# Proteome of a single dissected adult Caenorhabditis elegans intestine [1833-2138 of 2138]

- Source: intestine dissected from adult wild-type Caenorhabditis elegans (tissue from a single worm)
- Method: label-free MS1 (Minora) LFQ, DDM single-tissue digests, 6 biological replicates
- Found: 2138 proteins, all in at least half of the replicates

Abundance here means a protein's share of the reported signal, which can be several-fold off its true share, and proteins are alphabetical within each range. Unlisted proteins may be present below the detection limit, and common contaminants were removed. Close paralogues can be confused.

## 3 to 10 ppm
- 2O16 2O16
- abhd-11.2 AB hydrolase-1 domain-containing protein
- ain-2 ALG-1 INteracting protein
- alg-2 Protein argonaute
- aly-1 FoP_duplication domain-containing protein
- ant-1.4 ADP/ATP translocase
- apa-2 AP-2 complex subunit alpha
- arrd-25 Arrestin_C domain-containing protein
- arrd-7 Arrestin_C domain-containing protein
- arx-5 Probable actin-related protein 2/3 complex subunit 3
- B0024.11 Putative pseudouridine synthase B0024.11
- B0035.15 Uncharacterized protein B0035.15
- B0035.3 Macro domain-containing protein
- B0205.13 NADH dehydrogenase [ubiquinone] 1 alpha subcomplex subunit 1
- B0228.7 S-methyl-5'-thioadenosine phosphorylase
- bas-1 Biogenic Amine Synthesis related
- best-7 Bestrophin homolog
- bre-1 GDP-mannose 4,6 dehydratase 1
- C01G10.7 HpcH_HpaI domain-containing protein
- C02F5.3 Uncharacterized GTP-binding protein C02F5.3
- C09B8.4 Transmembrane protein 53
- C14A4.6 MARVEL domain-containing protein
- C18H7.11 CUB_2 domain-containing protein
- C24A3.4 Alpha-methylacyl-CoA racemase
- C24D10.6 CHCH domain-containing protein
- C25H3.3 4HBT domain-containing protein
- C26B2.7 Cytochrome c oxidase assembly protein COX20, mitochondrial
- C29E4.12 Protein FMC1 homolog
- C29F7.2 CHK domain-containing protein
- C30H6.9 Altered inheritance of mitochondria protein 36, mitochondrial
- C32E8.9 Ethylmalonyl-CoA decarboxylase
- C34H4.1 Amine oxidase
- C35D10.5 Ubiquinol-cytochrome c chaperone domain-containing protein
- C36B7.6 Cleft lip and palate transmembrane protein 1 homolog
- C45G9.5 Uncharacterized protein C45G9.5
- C47B2.9 S4 domain-containing protein
- C49A9.6 MATH (Meprin-associated Traf homology) domain containing
- C52B9.4 GOST seven transmembrane domain-containing protein
- catp-8 Probable manganese-transporting ATPase catp-8
- ced-10 Ras-related protein ced-10
- CELE_CTEL55X.1 Androgen-induced gene 1 protein
- CELE_D2023.6 ABC1 domain-containing protein
- CELE_D2030.2 ATP-dependent Clp protease ATP-binding subunit clpX-like, mitochondrial
- CELE_E01A2.1 GCS light chain
- CELE_E04F6.15 DeHydrogenases, Short chain
- CELE_F10E7.6 Uncharacterized protein
- CELE_F17C11.12 MFS domain-containing protein
- CELE_F22B8.7 MOSC domain-containing protein
- CELE_F28D9.4 Transmembrane protein 242
- CELE_F32H5.1 Pept_C1 domain-containing protein
- CELE_F39B2.3 PKS_ER domain-containing protein
- CELE_F42F12.3 3-oxo-5-alpha-steroid 4-dehydrogenase
- CELE_F49C12.9 UBA domain-containing protein
- CELE_F52G2.3 RSD-2 domain-containing protein
- CELE_F53F1.3 Aldo_ket_red domain-containing protein
- CELE_F55B11.2 DUF19 domain-containing protein
- CELE_F55B11.3 DUF19 domain-containing protein
- CELE_F58B4.5 CHK domain-containing protein
- CELE_H20E11.1 CUB_2 domain-containing protein
- CELE_H40L08.1 UBX domain-containing protein
- CELE_K09C4.5 MFS domain-containing protein
- CELE_M01G12.9 Decapping nuclease
- CELE_R07B7.10 SLC (SoLute Carrier) homolog
- CELE_T05E7.1 BAAT_C domain-containing protein
- CELE_T06A1.5 Glycosyltransferase family 92 protein
- CELE_T16G1.9 Ankyrin_rpt-contain_dom domain-containing protein
- CELE_T24H7.3 DUF727 domain-containing protein
- CELE_W02D9.2 Protein YIPF
- CELE_W02H5.8 Triokinase/FMN cyclase
- CELE_W09D10.4 Protein phosphatase
- CELE_W10G11.19 DUF4105 domain-containing protein
- CELE_Y105C5B.5 DUF4440 domain-containing protein
- CELE_Y106G6H.14 SH3 domain-containing protein
- CELE_Y47G6A.21 DeHydrogenases, Short chain
- CELE_Y47G6A.5 Tyrosine-protein kinase
- CELE_Y48A6B.7 CMP/dCMP-type deaminase domain-containing protein
- CELE_Y48G9A.9 Tyrosine-protein phosphatase
- CELE_Y54E10BR.4 RNA-binding protein NOB1
- CELE_Y54E2A.4 SEC63 domain-containing protein
- CELE_Y54G11A.17 L51_S25_CI-B8 domain-containing protein
- CELE_Y57G11B.5 DUF19 domain-containing protein
- CELE_Y62E10A.6 NADPH:adrenodoxin oxidoreductase, mitochondrial
- CELE_Y62H9A.5 Conserved secreted protein
- CELE_Y87G2A.13 Lysosomal cobalamin transporter
- CELE_ZK1098.11 Protein NATD1
- CELE_ZK896.5 CUB_2 domain-containing protein
- cest-1.2 Carboxylic ester hydrolase
- cest-10 COesterase domain-containing protein
- cest-2.1 COesterase domain-containing protein
- cest-2.2 COesterase domain-containing protein
- cest-4 COesterase domain-containing protein
- cest-5.2 Carboxyl ESTerase domain containing
- cld-9 CUB_2 domain-containing protein
- clec-218 C-type LECtin
- clec-62 VWFA domain-containing protein
- clec-66 C-type LECtin
- coa-3 Cytochrome c oxidase assembly factor 3
- cogc-6 Conserved oligomeric Golgi complex subunit 6
- coq-3 Ubiquinone biosynthesis O-methyltransferase, mitochondrial
- csn-5 COP9 signalosome complex subunit 5
- cyn-10 Peptidyl-prolyl cis-trans isomerase 10
- cyp-29a2 CYtochrome P450 family
- cysl-1 Cysteine synthase 1
- D2005.3 Uncharacterized protein D2005.3
- ddl-3 Daf-16-Dependent Longevity (WT but not daf-16 lifespan increased)
- dhs-21 L-xylulose reductase
- dlg-1 Disks large homolog 1
- dnj-1 DnaJ homolog subfamily B member 1
- dnj-2 DnaJ homolog dnj-2
- drp-1 Dynamin-1-like protein drp-1
- ech-9 Enoyl-CoA Hydratase
- emr-1 Emerin homolog 1
- F13H10.3 Sodium-coupled neutral amino acid transporter 9 homolog
- F33H2.3 Acidic leucine-rich nuclear phosphoprotein 32-related protein 1
- F52C9.3 Uncharacterized protein F52C9.3
- F58H1.3 Enolase-phosphatase E1
- F59B2.3 N-acetylglucosamine-6-phosphate deacetylase
- fut-1 Alpha-(1,3)-fucosyltransferase fut-1
- gpaa-1 GlycosylPhosphatidylinositol Anchor Attachment 1 homolog
- gut-2 U6 snRNA-associated Sm-like protein LSm2
- hda-1 Histone deacetylase 1
- hrg-10 Heme Responsive protein
- hyl-2 Ceramide synthase hyl-2
- ipla-7 PNPLA domain-containing protein
- lbp-1 Fatty acid-binding protein homolog 1
- lec-2 Galectin
- let-413 Protein Scribble homolog let-413
- lias-1 Lipoyl synthase, mitochondrial
- lnp-1 Endoplasmic reticulum junction formation protein lunapark-1
- lsm-7 Sm domain-containing protein
- mans-1 alpha-1,2-Mannosidase
- mct-2 MFS domain-containing protein
- metl-1 tRNA (guanine-N(7)-)-methyltransferase
- metr-1 Probable methionine synthase
- mff-2 Mitochondrial fission factor
- moag-4 Modifier of protein aggregation 4
- mrpl-10 Mitochondrial Ribosomal Protein, Large
- mrpl-13 Mitochondrial Ribosomal Protein, Large
- mrpl-19 Large ribosomal subunit protein bL19m
- mrpl-21 Mitochondrial Ribosomal Protein, Large
- mrpl-22 39S ribosomal protein L22, mitochondrial
- mrpl-38 Mitochondrial Ribosomal Protein, Large
- mrpl-4 Mitochondrial Ribosomal Protein, Large
- mrpl-41 Large ribosomal subunit protein mL41
- mrpl-46 Nudix hydrolase domain-containing protein
- mrpl-47 Mitochondrial Ribosomal Protein, Large
- mrpl-49 Large ribosomal subunit protein mL49
- mrpl-53 Mitochondrial Ribosomal Protein, Large
- mrps-10 Small ribosomal subunit protein uS10m
- mrps-18.c Mitochondrial Ribosomal Protein, Small
- mrps-2 Mitochondrial Ribosomal Protein, Small
- mrps-25 Small ribosomal subunit protein mS25
- mrps-35 MRP-S28 domain-containing protein
- mspn-1 Mitochondrial sorting homolog
- mtx-1 Metaxin-1 homolog
- ncap-1 DUF1681 domain-containing protein
- ncbp-1 Nuclear cap-binding protein subunit 1
- nuaf-3 NADH dehydrogenase [ubiquinone] 1 alpha subcomplex assembly factor 3
- nxt-1 NTF2-related export protein
- oxa-1 OXA mitochondrial inner membrane insertase homolog
- pfut-1 GDP-fucose protein O-fucosyltransferase 1
- pinn-1 Peptidyl-prolyl cis-trans isomerase
- pinn-4 Peptidyl-prolyl cis-trans isomerase
- pkc-2 Protein kinase C-like 2
- ppk-2 PIPK domain-containing protein
- PRL-1 Putative prenylated protein tyrosine phosphatase
- prmt-5 Protein arginine N-methyltransferase 5
- pssy-1 Phosphatidylserine synthase
- ptpn-22 Tyrosine-protein phosphatase
- puf-9 PUM-HD domain-containing protein
- qdpr-1 Quinoid DihydroPteridine Reductase
- R144.12 Uncharacterized protein R144.12
- rab-8 RAB family
- rap-1 Ras-related protein Rap-1
- rpa-1 Probable replication factor A 73 kDa subunit
- rsd-3 ENTH domain-containing protein
- sac-1 SAC domain-containing protein
- sago-2 Piwi-like protein
- sec-12 WD_REPEATS_REGION domain-containing protein
- sec-24.2 Yeast SEC homolog
- sid-2 Systemic RNA interference defective protein 2
- skr-4 Skp1-related protein
- sma-1 Spectrin beta chain
- stdh-1 Putative steroid dehydrogenase 1
- suox-1 sulfite oxidase
- sur-6 Serine/threonine-protein phosphatase 2A regulatory subunit sur-6
- swsn-1 SANT domain-containing protein
- T01D1.4 Probable inactive acireductone dioxygenase 1
- T09A5.5 Uncharacterized protein T09A5.5
- T13F2.2 Putative RNA polymerase II transcriptional coactivator
- tank-1 Poly [ADP-ribose] polymerase tankyrase
- tli-1 ToLlIp homolog
- tln-1 Talin
- trpp-3 Trafficking protein particle complex subunit 3 homolog
- ttm-1 Zinc transporter ttm-1
- tufm-2 Elongation factor Tu, mitochondrial
- ubc-14 UBC core domain-containing protein
- ubc-9 SUMO-conjugating enzyme UBC9
- ubh-3 Ubiquitin carboxyl-terminal hydrolase
- ubl-5 Ubiquitin-like protein 5
- ugt-5 UDP-glucuronosyltransferase
- unc-11 Phosphatidylinositol-binding clathrin assembly protein unc-11
- unc-52 Basement membrane proteoglycan
- ver-3 Tyrosine-protein kinase receptor ver-3
- wapl-1 Wings apart-like protein homolog 1
- wwp-1 E3 ubiquitin-protein ligase wwp-1
- Y39A3CL.4 TLDc domain-containing protein
- Y48A6B.9 Enoyl-[acyl-carrier-protein] reductase, mitochondrial
- Y73F4A.1 DOMON domain-containing protein Y73F4A.1
- yif-1 Protein YIF1
- zipt-2.1 Zrt (ZRT), Irt- (IRT-) like Protein Transporter
- ZK1098.4 Translation initiation factor eIF2B subunit alpha
- ZK1128.1 Protein arginine methyltransferase NDUFAF7 homolog, mitochondrial

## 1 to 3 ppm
- acl-6 Probable glycerol-3-phosphate acyltransferase, mitochondrial
- arf-6 ADP-ribosylation factor 6
- bpnt-1 3'(2'), 5'-BisPhosphate NucleoTidase 1 homolog
- C07D10.5 PAP-associated domain-containing protein
- C33A12.3 UPF0462 protein C4orf33 homolog
- ccct-1 Coiled-coil and C2 domain-containing protein 1-like
- cee-1 Conserved Edge Expressed protein
- CELE_D1054.3 SGS domain-containing protein
- CELE_F01F1.2 COX assembly mitochondrial protein
- CELE_F17H10.1 GPI inositol-deacylase
- CELE_F40F8.5 Filaggrin-like
- CELE_F40G9.5 Uncharacterized protein
- CELE_K11D12.7 BPTI/Kunitz inhibitor domain-containing protein
- CELE_K11H12.8 Growth hormone-inducible transmembrane protein
- CELE_R02F2.9 RF_PROK_I domain-containing protein
- CELE_W05B5.1 Uncharacterized protein
- CELE_Y18H1A.4 Histidine phosphatase family protein
- CELE_Y32F6B.1 Solute carrier organic anion transporter family member
- CELE_Y39A1A.22 Xenotropic and polytropic retrovirus receptor 1 homolog
- CELE_Y47D9A.1 NTP_transferase domain-containing protein
- CELE_Y51H4A.15 Pre-rRNA-processing protein TSR2 homolog
- CELE_Y56A3A.7 Homeobox protein cut-like
- CELE_Y59A8B.8 Gamma-soluble NSF attachment protein
- CELE_ZC328.3 VASt domain-containing protein
- CELE_ZC477.3 Coiled-coil domain-containing protein 51
- cerk-1 Ceramide kinase 1
- clec-265 C-type LECtin
- clec-57 C-type LECtin
- cnep-1 CTD nuclear envelope phosphatase 1 homolog
- coa-1 Cytochrome Oxidase Assembly subunits
- crld-1 Protein disulfide isomerase crld-1
- cyp-35a5 CYtochrome P450 family
- ddo-1 D-aspartate oxidase 1
- dhs-20 DeHydrogenases, Short chain
- dnc-3 DyNactin Complex component
- eif-2bbeta Eukaryotic Initiation Factor
- eif-2bepsilon eIF-2B GDP-GTP exchange factor subunit epsilon
- epn-1 ENTH domain-containing protein
- eppl-1 Ethanolamine-phosphate phospho-lyase homolog 1
- exos-2 Exosome complex component RRP4 homolog
- F10G2.1 UPF0376 protein F10G2.1
- F37A4.1 Uncharacterized protein F37A4.1
- F45G2.10 MIP18 family protein F45G2.10
- fdps-1 Farnesyl pyrophosphate synthase
- fis-2 FIS1-related protein fis-2
- fubl-3 K Homology domain-containing protein
- fust-1 FUS/TLS RNA binding protein homolog
- gbh-1 Probable gamma-butyrobetaine dioxygenase
- gcs-1 Glutamate--cysteine ligase
- gly-10 Putative polypeptide N-acetylgalactosaminyltransferase 10
- gly-7 Probable N-acetylgalactosaminyltransferase 7
- gtl-1 GTL-1
- hum-1 Heavy chain, Unconventional Myosin
- hyl-1 Ceramide synthase hyl-1
- jmjc-1 Bifunctional lysine-specific demethylase and histidyl-hydroxylase NO66
- kcc-2 K+/Cl- Cotransporter
- lonp-2 Lon protease homolog 2, peroxisomal
- mrpl-18 Large ribosomal subunit protein uL18m
- mrpl-55 Mitochondrial Ribosomal Protein, Large
- mrps-33 Mitochondrial Ribosomal Protein, Small
- ndx-7 Putative nudix hydrolase 7
- nex-2 Annexin
- nid-1 NIDogen (Basement membrane protein)
- pdhk-2 Probable [pyruvate dehydrogenase (acetyl-transferring)] kinase, mitochondrial
- pes-4 Patterned Expression Site
- phip-1 Protein HIstidine Phosphatase
- plag-15 PhosphoLipase A2 Group
- R09H10.3 Probable 5-hydroxyisourate hydrolase R09H10.3
- rad-8 Reticulon-4-interacting protein 1, mitochondrial
- rnp-7 U1 small nuclear ribonucleoprotein 70 kDa
- rnst-2 Ribonuclease T2 protein rnst-2
- rsr-1 PWI domain-containing protein
- sel-11 E3 ubiquitin-protein ligase hrd-1
- suco-1 SUN domain-containing protein
- syx-7 t-SNARE coiled-coil homology domain-containing protein
- T01G9.2 PHAF1 protein T01G9.2
- T27F6.6 Putative neutral sphingomyelinase
- tatn-1 Tyrosine aminotransferase
- tre-2 Trehalase
- ttc-1 TPR_REGION domain-containing protein
- ttr-25 TransThyretin-Related family domain
- ubxn-6 UBX domain-containing protein 6
- ugt-19 glucuronosyltransferase
- ugt-31 glucuronosyltransferase
- ugt-65 UDP-glucuronosyltransferase
- unc-57 Endophilin-A homolog
- vps-25 Vacuolar protein-sorting-associated protein 25
- vps-35 Vacuolar protein sorting-associated protein 35
- Y18D10A.9 Probable cytosolic iron-sulfur protein assembly protein CIAO1 homolog
- Y39A1A.21 ATP synthase subunit C lysine N-methyltransferase

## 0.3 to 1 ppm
- C37H5.13 Acyl-coenzyme A thioesterase 8
- qns-1 Glutamine-dependent NAD(+) synthetase
- spe-48 UBA domain-containing protein